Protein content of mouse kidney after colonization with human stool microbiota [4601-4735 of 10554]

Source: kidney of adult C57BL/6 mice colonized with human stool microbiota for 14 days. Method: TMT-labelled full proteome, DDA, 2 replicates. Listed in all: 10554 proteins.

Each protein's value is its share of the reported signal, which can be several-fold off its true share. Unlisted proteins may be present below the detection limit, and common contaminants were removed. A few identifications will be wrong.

{"gene name": "Cndp1", "accession": "Q8BUG2", "protein name": "Beta-Ala-His dipeptidase", "amount (ppm)": 19}
{"gene name": "Rnf181", "accession": "Q9CY62", "protein name": "E3 ubiquitin-protein ligase RNF181", "amount (ppm)": 19}
{"gene name": "Pcf11", "accession": "G3X9Z4", "protein name": "Pre-mRNA cleavage complex 2 protein Pcf11", "amount (ppm)": 19}
{"gene name": "Slc4a8", "accession": "Q8JZR6", "protein name": "Electroneutral sodium bicarbonate exchanger 1", "amount (ppm)": 19}
{"gene name": "Nop2", "accession": "Q922K7", "protein name": "28S rRNA (cytosine-C(5))-methyltransferase", "amount (ppm)": 19}
{"gene name": "Marcksl1", "accession": "P28667", "protein name": "MARCKS-related protein", "amount (ppm)": 19}
{"gene name": "Ncbp3", "accession": "Q8BZR9", "protein name": "Nuclear cap-binding protein subunit 3", "amount (ppm)": 19}
{"gene name": "Mical1", "accession": "Q8VDP3", "protein name": "[F-actin]-monooxygenase MICAL1", "amount (ppm)": 19}
{"gene name": "Ptpn3", "accession": "A2ALK8", "protein name": "Tyrosine-protein phosphatase non-receptor type 3", "amount (ppm)": 19}
{"gene name": "Irf2bpl", "accession": "Q8K3X4", "protein name": "Probable E3 ubiquitin-protein ligase IRF2BPL", "amount (ppm)": 19}
{"gene name": "Pwp1", "accession": "Q99LL5", "protein name": "Periodic tryptophan protein 1 homolog", "amount (ppm)": 19}
{"gene name": "Mtrf1l", "accession": "Q8BJU9", "protein name": "Peptide chain release factor 1-like, mitochondrial", "amount (ppm)": 19}
{"gene name": "Ggt5", "accession": "Q9Z2A9", "protein name": "Glutathione hydrolase 5 proenzyme", "amount (ppm)": 19}
{"gene name": "Slc14a1", "accession": "Q8VHL0", "protein name": "Urea transporter 1", "amount (ppm)": 19}
{"gene name": "Commd7", "accession": "Q8BG94", "protein name": "COMM domain-containing protein 7", "amount (ppm)": 19}
{"gene name": "Pmvk", "accession": "Q9D1G2", "protein name": "Phosphomevalonate kinase", "amount (ppm)": 19}
{"gene name": "Hax1", "accession": "O35387", "protein name": "HCLS1-associated protein X-1", "amount (ppm)": 19}
{"gene name": "Brd2", "accession": "Q7JJ13", "protein name": "Bromodomain-containing protein 2", "amount (ppm)": 19}
{"gene name": "Ttc19", "accession": "Q8CC21", "protein name": "Tetratricopeptide repeat protein 19, mitochondrial", "amount (ppm)": 19}
{"gene name": "Cacna2d2", "accession": "Q6PHS9", "protein name": "Voltage-dependent calcium channel subunit alpha-2/delta-2", "amount (ppm)": 19}
{"gene name": "Polr3a", "accession": "B2RXC6", "protein name": "DNA-directed RNA polymerase subunit", "amount (ppm)": 19}
{"gene name": "Clns1a", "accession": "Q61189", "protein name": "Methylosome subunit pICln", "amount (ppm)": 19}
{"gene name": "Fbxw9", "accession": "F8VPX2", "protein name": "F-box and WD-40 domain protein 9", "amount (ppm)": 19}
{"gene name": "Elmod2", "accession": "Q8BGF6", "protein name": "ELMO domain-containing protein 2", "amount (ppm)": 19}
{"gene name": "Ubxn2b", "accession": "Q0KL01", "protein name": "UBX domain-containing protein 2B", "amount (ppm)": 19}
{"gene name": "Fadd", "accession": "Q61160", "protein name": "FAS-associated death domain protein", "amount (ppm)": 19}
{"gene name": "Aifm3", "accession": "Q3TY86", "protein name": "Apoptosis-inducing factor 3", "amount (ppm)": 19}
{"gene name": "Trappc14", "accession": "Q3UTZ3", "protein name": "Trafficking protein particle complex subunit 14", "amount (ppm)": 19}
{"gene name": "Osbpl11", "accession": "Q8CI95", "protein name": "Oxysterol-binding protein-related protein 11", "amount (ppm)": 19}
{"gene name": "Cwc22", "accession": "Q8C5N3", "protein name": "Pre-mRNA-splicing factor CWC22 homolog", "amount (ppm)": 19}
{"gene name": "Colec12", "accession": "Q8K4Q8", "protein name": "Collectin-12", "amount (ppm)": 19}
{"gene name": "Ggps1", "accession": "Q9WTN0", "protein name": "Geranylgeranyl pyrophosphate synthase", "amount (ppm)": 19}
{"gene name": "Map3k7", "accession": "Q62073", "protein name": "Mitogen-activated protein kinase kinase kinase 7", "amount (ppm)": 19}
{"gene name": "Gpr37l1", "accession": "Q99JG2", "protein name": "G-protein coupled receptor 37-like 1", "amount (ppm)": 19}
{"gene name": "Ctif", "accession": "Q6PEE2", "protein name": "CBP80/20-dependent translation initiation factor", "amount (ppm)": 19}
{"gene name": "Sh3pxd2a", "accession": "O89032", "protein name": "SH3 and PX domain-containing protein 2A", "amount (ppm)": 19}
{"gene name": "Mlst8", "accession": "Q9DCJ1", "protein name": "Target of rapamycin complex subunit LST8", "amount (ppm)": 19}
{"gene name": "Fbln1", "accession": "Q08879", "protein name": "Fibulin-1", "amount (ppm)": 19}
{"gene name": "Thnsl1", "accession": "Q8BH55", "protein name": "Threonine synthase-like 1", "amount (ppm)": 19}
{"gene name": "Scaf8", "accession": "Q6DID3", "protein name": "SR-related and CTD-associated factor 8", "amount (ppm)": 19}
{"gene name": "F5", "accession": "O88783", "protein name": "Coagulation factor V", "amount (ppm)": 19}
{"gene name": "Rab11fip2", "accession": "G3XA57", "protein name": "Rab11 family-interacting protein 2", "amount (ppm)": 19}
{"gene name": "Slc25a17", "accession": "O70579", "protein name": "Peroxisomal membrane protein PMP34", "amount (ppm)": 19}
{"gene name": "Bnip1", "accession": "Q6QD59", "protein name": "Vesicle transport protein SEC20", "amount (ppm)": 19}
{"gene name": "Tbc1d22b", "accession": "Q80VE5", "protein name": "TBC1 domain family, member 22B", "amount (ppm)": 19}
{"gene name": "Parp12", "accession": "Q8BZ20", "protein name": "Protein mono-ADP-ribosyltransferase PARP12", "amount (ppm)": 19}
{"gene name": "Commd9", "accession": "Q8K2Q0", "protein name": "COMM domain-containing protein 9", "amount (ppm)": 19}
{"gene name": "Setd2", "accession": "E9Q5F9", "protein name": "Histone-lysine N-methyltransferase SETD2", "amount (ppm)": 19}
{"gene name": "Tap1", "accession": "P21958", "protein name": "Antigen peptide transporter 1", "amount (ppm)": 19}
{"gene name": "Saal1", "accession": "Q9D2C2", "protein name": "Protein SAAL1", "amount (ppm)": 19}
{"gene name": "Arhgap27", "accession": "A2AB59", "protein name": "Rho GTPase-activating protein 27", "amount (ppm)": 19}
{"gene name": "Lias", "accession": "Q99M04", "protein name": "Lipoyl synthase, mitochondrial", "amount (ppm)": 19}
{"gene name": "Wwp2", "accession": "Q9DBH0", "protein name": "NEDD4-like E3 ubiquitin-protein ligase WWP2", "amount (ppm)": 19}
{"gene name": "Zmynd8", "accession": "A2A484", "protein name": "Zinc finger, MYND-type-containing 8", "amount (ppm)": 19}
{"gene name": "Agpat5", "accession": "Q9D1E8", "protein name": "1-acyl-sn-glycerol-3-phosphate acyltransferase epsilon", "amount (ppm)": 19}
{"gene name": "Adap2", "accession": "Q8R2V5", "protein name": "Arf-GAP with dual PH domain-containing protein 2", "amount (ppm)": 19}
{"gene name": "Ago3", "accession": "Q8CJF9", "protein name": "Protein argonaute-3", "amount (ppm)": 19}
{"gene name": "Nhp2", "accession": "Q9CRB2", "protein name": "H/ACA ribonucleoprotein complex subunit 2", "amount (ppm)": 19}
{"gene name": "Tmem126b", "accession": "Q9D1R1", "protein name": "Complex I assembly factor TMEM126B, mitochondrial", "amount (ppm)": 19}
{"gene name": "Ubqln4", "accession": "Q99NB8", "protein name": "Ubiquilin-4", "amount (ppm)": 19}
{"gene name": "Enoph1", "accession": "Q8BGB7", "protein name": "Enolase-phosphatase E1", "amount (ppm)": 19}
{"gene name": "Tbc1d23", "accession": "Q8K0F1", "protein name": "TBC1 domain family member 23", "amount (ppm)": 19}
{"gene name": "Ptdss2", "accession": "Q9Z1X2", "protein name": "Phosphatidylserine synthase 2", "amount (ppm)": 18}
{"gene name": "Drap1", "accession": "Q9D6N5", "protein name": "Dr1-associated corepressor", "amount (ppm)": 18}
{"gene name": "Mindy2", "accession": "Q6PDI6", "protein name": "Ubiquitin carboxyl-terminal hydrolase MINDY-2", "amount (ppm)": 18}
{"gene name": "Hltf", "accession": "Q6PCN7", "protein name": "Helicase-like transcription factor", "amount (ppm)": 18}
{"gene name": "Nup58", "accession": "Q8R332", "protein name": "Nucleoporin p58/p45", "amount (ppm)": 18}
{"gene name": "Thada", "accession": "A8C756", "protein name": "tRNA (32-2'-O)-methyltransferase regulator THADA", "amount (ppm)": 18}
{"gene name": "Glrx", "accession": "Q9QUH0", "protein name": "Glutaredoxin-1", "amount (ppm)": 18}
{"gene name": "Map2k5", "accession": "Q9WVS7", "protein name": "Dual specificity mitogen-activated protein kinase kinase 5", "amount (ppm)": 18}
{"gene name": "Hexa", "accession": "P29416", "protein name": "Beta-hexosaminidase subunit alpha", "amount (ppm)": 18}
{"gene name": "Rab32", "accession": "Q9CZE3", "protein name": "Ras-related protein Rab-32", "amount (ppm)": 18}
{"gene name": "Pld3", "accession": "O35405", "protein name": "5'-3' exonuclease PLD3", "amount (ppm)": 18}
{"gene name": "Dus3l", "accession": "Q91XI1", "protein name": "tRNA-dihydrouridine(47) synthase [NAD(P)(+)]-like", "amount (ppm)": 18}
{"gene name": "Ebna1bp2", "accession": "Q9D903", "protein name": "Probable rRNA-processing protein EBP2", "amount (ppm)": 18}
{"gene name": "Foxk1", "accession": "P42128", "protein name": "Forkhead box protein K1", "amount (ppm)": 18}
{"gene name": "Stxbp6", "accession": "Q8R3T5", "protein name": "Syntaxin-binding protein 6", "amount (ppm)": 18}
{"gene name": "Chmp7", "accession": "Q8R1T1", "protein name": "Charged multivesicular body protein 7", "amount (ppm)": 18}
{"gene name": "Kcnj15", "accession": "O88932", "protein name": "ATP-sensitive inward rectifier potassium channel 15", "amount (ppm)": 18}
{"gene name": "Stab1", "accession": "Q8R4Y4", "protein name": "Stabilin-1", "amount (ppm)": 18}
{"gene name": "Mrpl27", "accession": "Q99N92", "protein name": "Large ribosomal subunit protein bL27m", "amount (ppm)": 18}
{"gene name": "Slc25a18", "accession": "Q9DB41", "protein name": "Mitochondrial glutamate carrier 2", "amount (ppm)": 18}
{"gene name": "Plin2", "accession": "P43883", "protein name": "Perilipin-2", "amount (ppm)": 18}
{"gene name": "Enpp2", "accession": "Q9R1E6", "protein name": "Autotaxin", "amount (ppm)": 18}
{"gene name": "Clec16a", "accession": "Q80U30", "protein name": "Protein CLEC16A", "amount (ppm)": 18}
{"gene name": "Sdsl", "accession": "Q8R238", "protein name": "Serine dehydratase-like", "amount (ppm)": 18}
{"gene name": "Pmm1", "accession": "O35621", "protein name": "Phosphomannomutase 1", "amount (ppm)": 18}
{"gene name": "Pcmtd2", "accession": "Q8BHD8", "protein name": "Protein-L-isoaspartate O-methyltransferase domain-containing protein 2", "amount (ppm)": 18}
{"gene name": "Pgs1", "accession": "Q8BHF7", "protein name": "CDP-diacylglycerol--glycerol-3-phosphate 3-phosphatidyltransferase, mitochondrial", "amount (ppm)": 18}
{"gene name": "Jcad", "accession": "Q5DTX6", "protein name": "Junctional cadherin 5-associated protein", "amount (ppm)": 18}
{"gene name": "Kazn", "accession": "Q69ZS8", "protein name": "Kazrin", "amount (ppm)": 18}
{"gene name": "Ube2l6", "accession": "Q9QZU9", "protein name": "Ubiquitin/ISG15-conjugating enzyme E2 L6", "amount (ppm)": 18}
{"gene name": "Fads1", "accession": "Q920L1", "protein name": "Acyl-CoA (8-3)-desaturase", "amount (ppm)": 18}
{"gene name": "Serf2", "accession": "P84102", "protein name": "Small EDRK-rich factor 2", "amount (ppm)": 18}
{"gene name": "Tmem177", "accession": "Q8BPE4", "protein name": "Transmembrane protein 177", "amount (ppm)": 18}
{"gene name": "Ift80", "accession": "Q8K057", "protein name": "Intraflagellar transport protein 80 homolog", "amount (ppm)": 18}
{"gene name": "Zranb2", "accession": "Q9R020", "protein name": "Zinc finger Ran-binding domain-containing protein 2", "amount (ppm)": 18}
{"gene name": "Nat9", "accession": "Q3UG98", "protein name": "Alpha/beta-tubulin-N-acetyltransferase 9", "amount (ppm)": 18}
{"gene name": "Pkp3", "accession": "Q9QY23", "protein name": "Plakophilin-3", "amount (ppm)": 18}
{"gene name": "Kif5a", "accession": "P33175", "protein name": "Kinesin heavy chain isoform 5A", "amount (ppm)": 18}
{"gene name": "Uqcc1", "accession": "Q9CWU6", "protein name": "Ubiquinol-cytochrome c reductase complex assembly factor 1", "amount (ppm)": 18}
{"gene name": "Phka2", "accession": "Q8BWJ3", "protein name": "Phosphorylase b kinase regulatory subunit alpha, liver isoform", "amount (ppm)": 18}
{"gene name": "Fbln5", "accession": "Q9WVH9", "protein name": "Fibulin-5", "amount (ppm)": 18}
{"gene name": "Abca1", "accession": "P41233", "protein name": "Phospholipid-transporting ATPase ABCA1", "amount (ppm)": 18}
{"gene name": "Raver1", "accession": "Q9CW46", "protein name": "Ribonucleoprotein PTB-binding 1", "amount (ppm)": 18}
{"gene name": "Thsd7a", "accession": "Q69ZU6", "protein name": "Thrombospondin type-1 domain-containing protein 7A", "amount (ppm)": 18}
{"gene name": "Mast4", "accession": "Q811L6", "protein name": "Microtubule-associated serine/threonine-protein kinase 4", "amount (ppm)": 18}
{"gene name": "Ano10", "accession": "Q8BH79", "protein name": "Anoctamin-10", "amount (ppm)": 18}
{"gene name": "Lemd2", "accession": "Q6DVA0", "protein name": "LEM domain-containing protein 2", "amount (ppm)": 18}
{"gene name": "Rtkn", "accession": "Q8C6B2", "protein name": "Rhotekin", "amount (ppm)": 18}
{"gene name": "Smim12", "accession": "Q78RX3", "protein name": "Small integral membrane protein 12", "amount (ppm)": 18}
{"gene name": "Nmnat1", "accession": "Q9EPA7", "protein name": "Nicotinamide/nicotinic acid mononucleotide adenylyltransferase 1", "amount (ppm)": 18}
{"gene name": "Sppl2a", "accession": "Q9JJF9", "protein name": "Signal peptide peptidase-like 2A", "amount (ppm)": 18}
{"gene name": "Slco3a1", "accession": "Q8R3L5", "protein name": "Solute carrier organic anion transporter family member 3A1", "amount (ppm)": 18}
{"gene name": "Timm29", "accession": "Q8BGX2", "protein name": "Mitochondrial import inner membrane translocase subunit Tim29", "amount (ppm)": 18}
{"gene name": "Gtpbp10", "accession": "Q8K013", "protein name": "GTP-binding protein 10", "amount (ppm)": 18}
{"gene name": "Pin4", "accession": "Q9CWW6", "protein name": "Peptidyl-prolyl cis-trans isomerase NIMA-interacting 4", "amount (ppm)": 18}
{"gene name": "Crybg1", "accession": "A0A0G2JG52", "protein name": "Crystallin beta-gamma domain-containing 1", "amount (ppm)": 18}
{"gene name": "Selenot", "accession": "P62342", "protein name": "Thioredoxin reductase-like selenoprotein T", "amount (ppm)": 18}
{"gene name": "Dyrk1a", "accession": "Q61214", "protein name": "Dual specificity tyrosine-phosphorylation-regulated kinase 1A", "amount (ppm)": 18}
{"gene name": "Npnt", "accession": "Q91V88", "protein name": "Nephronectin", "amount (ppm)": 18}
{"gene name": "Mcm3ap", "accession": "Q9WUU9", "protein name": "Germinal-center associated nuclear protein", "amount (ppm)": 18}
{"gene name": "Phf2", "accession": "Q9WTU0", "protein name": "Lysine-specific demethylase PHF2", "amount (ppm)": 18}
{"gene name": "Map1lc3a", "accession": "Q91VR7", "protein name": "Microtubule-associated protein 1 light chain 3 alpha", "amount (ppm)": 18}
{"gene name": "Slc5a3", "accession": "Q9JKZ2", "protein name": "Sodium/myo-inositol cotransporter", "amount (ppm)": 18}
{"gene name": "Isoc2b", "accession": "Q9DCC7", "protein name": "Isochorismatase domain-containing protein 2B", "amount (ppm)": 18}
{"gene name": "Cnot2", "accession": "Q8C5L3", "protein name": "CCR4-NOT transcription complex subunit 2", "amount (ppm)": 18}
{"gene name": "Gria4", "accession": "Q9Z2W8", "protein name": "Glutamate receptor 4", "amount (ppm)": 18}
{"gene name": "Adam23", "accession": "Q9R1V7", "protein name": "Disintegrin and metalloproteinase domain-containing protein 23", "amount (ppm)": 18}
{"gene name": "Dgkh", "accession": "D3YXJ0", "protein name": "Diacylglycerol kinase eta", "amount (ppm)": 18}
{"gene name": "Abca2", "accession": "P41234", "protein name": "ATP-binding cassette sub-family A member 2", "amount (ppm)": 18}
{"gene name": "Cplx2", "accession": "P84086", "protein name": "Complexin-2", "amount (ppm)": 18}
{"gene name": "Plxdc2", "accession": "Q9DC11", "protein name": "Plexin domain-containing protein 2", "amount (ppm)": 18}
{"gene name": "Mrpl23", "accession": "O35972", "protein name": "Large ribosomal subunit protein uL23m", "amount (ppm)": 18}
{"gene name": "Them4", "accession": "Q3UUI3", "protein name": "Acyl-coenzyme A thioesterase THEM4", "amount (ppm)": 18}